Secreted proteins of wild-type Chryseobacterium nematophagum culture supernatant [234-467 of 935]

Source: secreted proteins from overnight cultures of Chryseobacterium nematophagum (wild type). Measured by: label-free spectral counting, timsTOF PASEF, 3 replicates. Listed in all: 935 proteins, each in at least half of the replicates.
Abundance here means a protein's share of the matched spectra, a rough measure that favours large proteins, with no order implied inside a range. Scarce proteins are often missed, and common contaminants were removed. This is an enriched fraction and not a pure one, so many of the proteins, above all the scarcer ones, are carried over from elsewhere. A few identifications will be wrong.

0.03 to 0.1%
  accB Biotin carboxyl carrier protein of acetyl-CoA carboxylase [A0A3M7TKT3]
  asd Aspartate-semialdehyde dehydrogenase [A0A3M7TC53]
  aspS Aspartate--tRNA ligase [A0A3M7L5V3]
  bamD Outer membrane protein assembly factor BamD [A0A3M7TGE9]
  D1631_01025 Ferritin [A0A3M7LD18]
  D1631_01175 Probable ATP-binding protein YbiT [A0A3M7LGC0]
  D1631_01545 Entericidin EcnAB [A0A3M7TBW9]
  D1631_02170 M penetrans family 1 protein [A0A3M7TBQ2]
  D1631_02335 DNA-binding response regulator [A0A3M7LH95]
  D1631_06480 Trigger factor [A0A3M7LB21]
  D1631_08195 SRPBCC family protein [A0A3M7TEG5]
  D1631_10345 RNA-binding protein [A0A3M7TI25]
  D1631_12580 Uncharacterized protein [A0A3M7TKH7]
  D1631_15285 Ferredoxin--NADP reductase [A0A3M7TI17]
  D1631_16100 NifU family protein [A0A3M7L5M2]
  D1631_17600 Energy transducer TonB [A0A3M7TJZ0]
  D1632_00905 Enoyl-CoA hydratase [A0A3M7LGB2]
  D1632_01160 M48 family peptidase [A0A3M7LD31]
  D1632_02285 RHS repeat-associated core domain-containing protein [A0A3M7LGW4]
  D1632_02510 Thioredoxin family protein [A0A3M7LGZ9]
  D1632_02610 DUF4919 domain-containing protein [A0A3M7LFJ0]
  D1632_02815 G-D-S-L family lipolytic protein [A0A3M7LH98]
  D1632_03070 SRPBCC domain-containing protein [A0A3M7LDZ8]
  D1632_03530 DegT/DnrJ/EryC1/StrS family aminotransferase [A0A3M7LEC1]
  D1632_04390 beta-N-acetylhexosaminidase [A0A3M7LEE3]
  D1632_04400 Uncharacterized protein [A0A3M7LFU8]
  D1632_04440 Nucleotidyltransferase [A0A3M7LEE5]
  D1632_04580 Enoyl-CoA hydratase [A0A3M7LEN0]
  D1632_04990 Serine protease [A0A3M7LCP5]
  D1632_05800 Uncharacterized protein [A0A3M7L8V0]
  D1632_06025 Peptidase C1A papain C-terminal domain-containing protein [A0A3M7LAY4]
  D1632_06105 Fibrobacter succinogenes major paralogous domain-containing protein [A0A3M7LB51]
  D1632_06175 Uncharacterized protein [A0A3M7LB10]
  D1632_06615 NAD-dependent epimerase/dehydratase family protein [A0A3M7L951]
  D1632_06645 GDP-perosamine synthase [A0A3M7L9R8]
  D1632_07150 Alkaline phosphatase family protein [A0A3M7LBP6]
  D1632_07175 Leucine-rich repeat domain-containing protein [A0A3M7LBI9]
  D1632_07415 Aldehyde dehydrogenase [A0A3M7L9J8]
  D1632_07480 CHRD domain-containing protein [A0A3M7L9P7]
  D1632_07930 Aromatic hydrocarbon degradation protein [A0A3M7LC37]
  D1632_08000 Thioredoxin family protein [A0A3M7LBY7]
  D1632_08630 Aerolysin family beta-barrel pore-forming toxin [A0A3M7LCF7]
  D1632_09145 SusC/RagA family TonB-linked outer membrane protein [A0A3M7LE51]
  D1632_09160 Glycoside hydrolase family 97 protein [A0A3M7LCK0]
  D1632_09260 Lipocalin-like domain-containing protein [A0A3M7LE70]
  D1632_09295 DegT/DnrJ/EryC1/StrS family aminotransferase [A0A3M7LB74]
  D1632_09375 Tetratricopeptide repeat protein [A0A3M7LE93]
  D1632_09930 Thioredoxin peroxidase [A0A3M7LD33]
  D1632_09990 Glycosyl hydrolase [A0A3M7LFC3]
  D1632_10010 Uridine phosphorylase [A0A3M7LD01]
  D1632_10240 Uncharacterized protein [A0A3M7LB22]
  D1632_10420 DUF4468 domain-containing protein [A0A3M7LDC8]
  D1632_10460 TlpA family protein disulfide reductase [A0A3M7LE22]
  D1632_10505 Penicillin-binding protein [A0A3M7LD58]
  D1632_10560 L-lysine-epsilon aminotransferase [A0A3M7LD68]
  D1632_10900 2,3,4,5-tetrahydropyridine-2,6-dicarboxylate N-succinyltransferase [A0A3M7LCY1]
  D1632_11030 Thioredoxin [A0A3M7LDF9]
  D1632_11055 Damage-inducible protein DinB [A0A3M7LDP9]
  D1632_11100 PorT family protein [A0A3M7LDX3]
  D1632_11630 Glutathione peroxidase [A0A3M7L8D3]
  D1632_11650 Aminotransferase class I/II-fold pyridoxal phosphate-dependent enzyme [A0A3M7L6C9]
  D1632_11750 Uncharacterized protein [A0A3M7L6T1]
  D1632_11780 DUF4920 domain-containing protein [A0A3M7L6D8]
  D1632_11815 T9SS C-terminal target domain-containing protein [A0A3M7L6F8]
  D1632_11845 Electron transfer flavoprotein subunit alpha/FixB family protein [A0A3M7L8H5]
  D1632_11950 PorT family protein [A0A3M7L8J1]
  D1632_11965 Dihydrolipoamide acetyltransferase component of pyruvate dehydrogenase complex [A0A3M7L6W7]
  D1632_12020 Dihydrolipoyllysine-residue succinyltransferase component of 2-oxoglutarate dehydrogenase complex [A0A3M7L6J6]
  D1632_12775 S9 family peptidase [A0A3M7L6X9]
  D1632_12825 DinB family protein [A0A3M7L6W8]
  D1632_13000 Phospholipase [A0A3M7LAG9]
  D1632_13140 HmuY protein [A0A3M7L735]
  D1632_13315 T9SS C-terminal target domain-containing protein [A0A3M7L9C6]
  D1632_13455 Cyclohex-1-ene-1-carbonyl-CoA dehydrogenase [A0A3M7LAQ8]
  D1632_13490 Fibronectin type III domain-containing protein [A0A3M7L8R7]
  D1632_13560 Hemin receptor [A0A3M7LAW2]
  D1632_13965 Glucokinase [A0A3M7LAY5]
  D1632_14205 Rhodanese-like domain-containing protein [A0A3M7L805]
  D1632_14600 Uncharacterized protein [A0A3M7L867]
  D1632_15225 Cytosol non-specific dipeptidase [A0A3M7L834]
  D1632_15275 asparagine synthase (glutamine-hydrolyzing) [A0A3M7L844]
  D1632_15290 Uncharacterized protein [A0A3M7L829]
  D1632_15330 Transketolase [A0A3M7L8K1]
  D1632_15895 Lipocalin-like domain-containing protein [A0A3M7L8D5]
  D1632_15975 Fibrobacter succinogenes major paralogous domain-containing protein [A0A3M7LC58]
  D1632_16095 Alpha-amylase [A0A3M7LA46]
  D1632_16400 Thioredoxin family protein [A0A3M7L736]
  D1632_16580 RHS repeat protein [A0A3M7L7E0]
  D1632_16630 Thioredoxin family protein [A0A3M7L880]
  D1632_16730 Peroxiredoxin [A0A3M7L7N2]
  D1632_16825 Deoxyhypusine synthase [A0A3M7L6Z5]
  D1632_16910 SusC/RagA family TonB-linked outer membrane protein [A0A3M7L7P7]
  D1632_16935 Polyisoprenoid-binding protein [A0A3M7L5X8]
  D1632_17555 DUF1573 domain-containing protein [A0A3M7L889]
  D1632_17905 Gliding motility-associated C-terminal domain-containing protein [A0A3M7L881]
  D1632_17910 Gliding motility protein [A0A3M7L619]
  D1632_17965 Insulinase family protein [A0A3M7L9G8]
  D1632_18055 3-phosphoshikimate 1-carboxyvinyltransferase [A0A3M7L8B6]
  D1632_18075 Uncharacterized protein [A0A3M7L8E3]
  deoD Uridine phosphorylase [A0A3M7LCE0]
  dnaN Beta sliding clamp [A0A3M7TGK3]
  gcvP glycine dehydrogenase (aminomethyl-transferring) [A0A3M7LAJ0]
  gpmI 2,3-bisphosphoglycerate-independent phosphoglycerate mutase [A0A3M7TFB7]
  greA Transcription elongation factor GreA [A0A3M7LEQ0]
  groES Co-chaperonin GroES [A0A3M7L5Y8]
  hemE Uroporphyrinogen decarboxylase [A0A3M7LEF6]
  hppD 4-hydroxyphenylpyruvate dioxygenase [A0A3M7THX7]
  ileS Isoleucine--tRNA ligase [A0A3M7TE46]
  lysS Lysine--tRNA ligase [A0A3M7TGM0]
  metG Methionine--tRNA ligase [A0A3M7TG83]
  metK S-adenosylmethionine synthase [A0A3M7TEF3]
  nuoF NADH-quinone oxidoreductase subunit F [A0A3M7TES4]
  nusA Transcription termination/antitermination protein NusA [A0A3M7LHM1]
  pckA Phosphoenolpyruvate carboxykinase (ATP) [A0A3M7LHN1]
  pgk Phosphoglycerate kinase [A0A3M7LE31]
  pnp Polyribonucleotide nucleotidyltransferase [A0A3M7LB78]
  proS Proline--tRNA ligase [A0A3M7L8M2]
  pruA L-glutamate gamma-semialdehyde dehydrogenase [A0A3M7LAH3]
  purA Adenylosuccinate synthetase [A0A3M7L9B8]
  purD Phosphoribosylamine--glycine ligase [A0A3M7LCL0]
  rpoA DNA-directed RNA polymerase subunit alpha [A0A3M7LGB1]
  secA Protein translocase subunit SecA [A0A3M7LDB0]
  speB Agmatinase [A0A3M7LBE3]
  ssb Single-stranded DNA-binding protein [A0A3M7TI54]

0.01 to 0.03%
  accC Biotin carboxylase [A0A3M7TL37]
  D1631_02560 ribose-phosphate diphosphokinase [A0A3M7TBM9]
  D1631_02690 Iron-sulfur cluster assembly accessory protein [A0A3M7LFD5]
  D1631_04240 Cytochrome C [A0A3M7TCC1]
  D1631_04800 OmpH family outer membrane protein [A0A3M7TJK4]
  D1631_04930 T9SS C-terminal target domain-containing protein [A0A3M7TCW8]
  D1631_06395 Protein glutaminase domain-containing protein [A0A3M7TDC2]
  D1631_06510 Universal stress protein [A0A3M7L8Y3]
  D1631_06545 Pyruvate dehydrogenase complex E1 component subunit beta [A0A3M7THD6]
  D1631_07835 Pyridoxal-phosphate dependent enzyme [A0A3M7TI18]
  D1631_10565 YtxH domain-containing protein [A0A3M7TJH8]
  D1631_10635 DUF2007 domain-containing protein [A0A3M7LET1]
  D1631_11605 Electron transfer flavoprotein subunit beta [A0A3M7TG19]
  D1631_11810 Cyanophycinase [A0A3M7TK37]
  D1631_13110 Zinc ribbon domain protein [A0A3M7TI79]
  D1631_14705 Hypoxanthine phosphoribosyltransferase [A0A3M7LBB7]
  D1631_15085 Carboxymuconolactone decarboxylase family protein [A0A3M7TI12]
  D1631_15570 starch synthase [A0A3M7LAJ4]
  D1631_16090 Uncharacterized protein [A0A3M7TLR5]
  D1631_16400 Porin family protein [A0A3M7TJD5]
  D1631_17150 Ribosome-associated translation inhibitor RaiA [A0A3M7L9B3]
  D1632_00150 Immunity MXAN-0049 protein domain-containing protein [A0A3M7LGF3]
  D1632_00965 Bifunctional aconitate hydratase 2/2-methylisocitrate dehydratase [A0A3M7LES2]
  D1632_01040 Lipoprotein [A0A3M7LCV5]
  D1632_01070 ABC transporter ATPase [A0A3M7LET6]
  D1632_01350 T9SS C-terminal target domain-containing protein [A0A3M7LEQ2]
  D1632_01375 MBL fold metallo-hydrolase [A0A3M7LD35]
  D1632_01380 Thioredoxin [A0A3M7LEZ3]
  D1632_01565 Phosphoribosylpyrophosphate synthetase [A0A3M7LGH6]
  D1632_01570 coproporphyrinogen oxidase [A0A3M7LDT3]
  D1632_01600 TonB-dependent siderophore receptor [A0A3M7LGN4]
  D1632_01875 Uncharacterized protein [A0A3M7LGT1]
  D1632_02290 RHS repeat protein [A0A3M7LE58]
  D1632_02500 TonB C-terminal domain-containing protein [A0A3M7LFH1]
  D1632_02780 SPOR domain-containing protein [A0A3M7LFN8]
  D1632_02830 Cysteine desulfurase [A0A3M7LFP8]
  D1632_02840 T9SS C-terminal target domain-containing protein [A0A3M7LHX8]
  D1632_03190 Peptidase M28 [A0A3M7LE16]
  D1632_04125 Amidinotransferase [A0A3M7LEJ5]
  D1632_04395 DUF1735 domain-containing protein [A0A3M7LEB5]
  D1632_04670 Uncharacterized protein [A0A3M7LD73]
  D1632_04940 Uncharacterized protein [A0A3M7LCN5]
  D1632_05000 Polyisoprenoid-binding protein [A0A3M7LDJ6]
  D1632_05005 S9 family peptidase [A0A3M7LE73]
  D1632_05160 Serine hydrolase [A0A3M7LEA2]
  D1632_05550 Uncharacterized protein [A0A3M7LFU7]
  D1632_06060 Thiol-activated cytolysin [A0A3M7L8V3]
  D1632_06150 DNA-binding response regulator [A0A3M7LAK0]
  D1632_06280 N-acetylmuramoyl-L-alanine amidase [A0A3M7LB26]
  D1632_06575 UDP-N-acetylglucosamine 2-epimerase (non-hydrolyzing) [A0A3M7LBQ0]
  D1632_06655 DUF3575 domain-containing protein [A0A3M7LAU5]
  D1632_07005 Sulfatase [A0A3M7LBF3]
  D1632_07305 DUF4136 domain-containing protein [A0A3M7L9H9]
  D1632_07405 RagB/SusD family nutrient uptake outer membrane protein [A0A3M7LB72]
  D1632_07800 Alpha/beta fold hydrolase [A0A3M7L9U5]
  D1632_07805 Serine endopeptidase [A0A3M7LDB4]
  D1632_07835 Diphosphomevalonate decarboxylase [A0A3M7LBT9]
  D1632_08100 Aminopeptidase P family protein [A0A3M7LA11]
  D1632_08400 S9 family peptidase [A0A3M7LCC1]
  D1632_08670 Alpha-2-macroglobulin domain-containing protein [A0A3M7LAV8]
  D1632_09330 Translation initiation factor IF-2 [A0A3M7LAM7]
  D1632_09530 DUF2911 domain-containing protein [A0A3M7LCW6]
  D1632_10020 DUF839 domain-containing protein [A0A3M7LEI0]
  D1632_10155 Dihydrolipoamide acetyltransferase component of pyruvate dehydrogenase complex [A0A3M7LB03]
  D1632_10190 inorganic diphosphatase [A0A3M7LB11]
  D1632_10725 Secretion system C-terminal sorting domain-containing protein [A0A3M7LDD8]
  D1632_11585 Aminotransferase class I/II-fold pyridoxal phosphate-dependent enzyme [A0A3M7L8D9]
  D1632_11635 Histidine kinase [A0A3M7L8E5]
  D1632_11690 Metal-dependent hydrolase [A0A3M7L8F6]
  D1632_12800 VOC family protein [A0A3M7L7A8]
  D1632_12810 Activator of HSP90 ATPase [A0A3M7LAP4]
  D1632_12950 META domain-containing protein [A0A3M7LAD6]
  D1632_12975 Phosphoribosylformylglycinamidine synthase [A0A3M7L7D6]
  D1632_13705 T9SS C-terminal target domain-containing protein [A0A3M7L7R4]
  D1632_13725 F5/8 type C domain-containing protein [A0A3M7L7B7]
  D1632_13735 T9SS C-terminal target domain-containing protein [A0A3M7L7E2]
  D1632_13960 YceI family protein [A0A3M7L7F7]
  D1632_14120 RHS repeat protein [A0A3M7LB16]
  D1632_14775 N-acetylmuramoyl-L-alanine amidase [A0A3M7L9E0]
  D1632_14910 Uncharacterized protein [A0A3M7L7W7]
  D1632_14980 Lipoprotein [A0A3M7LA18]
  D1632_14990 Fibrobacter succinogenes major paralogous domain-containing protein [A0A3M7L8D6]
  D1632_15285 Uncharacterized protein [A0A3M7LAC5]
  D1632_15335 Transketolase family protein [A0A3M7L853]
  D1632_15400 DUF695 domain-containing protein [A0A3M7LAE1]
  D1632_15500 Phage tail tape measure protein domain-containing protein [A0A3M7L9S0]
  D1632_15610 Uncharacterized protein [A0A3M7L888]
  D1632_15970 Uncharacterized protein [A0A3M7LAI7]
  D1632_16005 TerD family protein [A0A3M7LC08]
  D1632_16270 OmpA family protein [A0A3M7L7G0]
  D1632_16380 TonB-dependent receptor [A0A3M7L656]
  D1632_16755 Uncharacterized protein [A0A3M7L7H2]
  D1632_17015 Damage-inducible protein DinB [A0A3M7L8Y2]
  D1632_17055 Stress-response A/B barrel domain-containing protein [A0A3M7L738]
  D1632_17390 Aldehyde dehydrogenase family protein [A0A3M7L7S5]
  D1632_17795 Riboflavin synthase [A0A3M7L860]
  D1632_18020 DUF4252 domain-containing protein [A0A3M7L650]
  fabH Beta-ketoacyl-[acyl-carrier-protein] synthase III [A0A3M7TEI9]
  fahA fumarylacetoacetase [A0A3M7TI19]
  glpK Glycerol kinase [A0A3M7LHN3]
  guaA GMP synthase [glutamine-hydrolyzing] [A0A3M7LCH9]
  leuS Leucine--tRNA ligase [A0A3M7L694]
  mutL DNA mismatch repair protein MutL [A0A3M7LGL0]
  nadA Quinolinate synthase [A0A3M7L5C0]
  nusG Transcription termination/antitermination protein NusG [A0A3M7L621]
  prmA Ribosomal protein L11 methyltransferase [A0A3M7TII9]
  queA S-adenosylmethionine:tRNA ribosyltransferase-isomerase [A0A3M7LDS9]
  trxB Thioredoxin reductase [A0A3M7LBC9]
  typA Large ribosomal subunit assembly factor BipA [A0A3M7L8W5]
  valS Valine--tRNA ligase [A0A3M7L923]